**Endophilin-A2 (SH3GL1), Gallus gallus [Q8AXV0]**

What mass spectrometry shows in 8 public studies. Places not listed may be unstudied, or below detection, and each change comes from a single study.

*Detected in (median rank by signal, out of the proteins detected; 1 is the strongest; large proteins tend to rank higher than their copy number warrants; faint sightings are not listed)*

- brain — no. 740 of 6300 (1 study)
- chondrogenic micromass culture — no. 760 of 5900 (1 study)
- embryonic fibroblasts — no. 500 of 2300 (1 study)
- bursa of Fabricius (Gallus gallus with Reticuloendotheliosis virus) — no. 900 of 5600 (1 study)
- midbrain — no. 1400 of 5800 (1 study)
- liver — no. 1400 of 5300 (1 study)
- DT40 cells — no. 2200 of 5100 (2 studies, 1700 to 2700)

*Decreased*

- day 15 vs day 1 of chondrogenic culture, in chondrogenic micromass cultures from chicken embryonic limb bud chondroprogenitor cells: 3.7-fold (n=3)
- day 6 vs day 1 of chondrogenic culture, in chondrogenic micromass cultures from chicken embryonic limb bud chondroprogenitor cells: 11-fold (n=3)